Title: sdhB FeS-center protein of succinate dehydrogenase/fumarate reductase in Nitrososphaera viennensis

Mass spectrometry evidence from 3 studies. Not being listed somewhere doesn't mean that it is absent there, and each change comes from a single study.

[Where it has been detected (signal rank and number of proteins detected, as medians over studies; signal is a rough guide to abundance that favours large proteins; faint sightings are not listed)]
  cultured cells; no. 360 of 1100 (2 studies, 300 to 410)

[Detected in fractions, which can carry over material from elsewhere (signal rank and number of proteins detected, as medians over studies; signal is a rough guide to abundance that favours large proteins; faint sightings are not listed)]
  cultured cells, membranes; no. 62 of 530 (1 study)

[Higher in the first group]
  0.1 mM vs 2 mM inorganic carbon, with catalase [Nitrososphaera viennensis strain EN76 cultures]: 2.3-fold (n=9)
  0 mM vs 0.25 mM inorganic carbon, with pyruvate [Nitrososphaera viennensis strain EN76 cultures]: 1.8-fold (n=5)
  0.1 mM vs 0.25 mM inorganic carbon, with pyruvate [Nitrososphaera viennensis strain EN76 cultures]: 1.8-fold (n=5)